## GLYMA_19G177200 (GST N-terminal domain-containing protein) in Glycine max

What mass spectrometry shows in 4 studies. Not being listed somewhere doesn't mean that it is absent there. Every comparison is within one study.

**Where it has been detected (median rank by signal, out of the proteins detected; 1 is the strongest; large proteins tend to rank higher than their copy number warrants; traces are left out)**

- alternative protein food	rank 240 of 4300 (1 study)
- tofu	rank 170 of 1300 (1 study)
- miso (microbial community with Glycine max)	rank 310 of 1200 (1 study)
- tempeh (microbial community with Glycine max)	rank 340 of 1100 (1 study)
- leaf	rank 1900 of 4500 (2 studies, 970 to 2900)

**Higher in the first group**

- low phosphate vs high phosphate — first trifoliate leaves of soybean (Williams 82) seedlings grown hydroponically — 1.7-fold (n=3)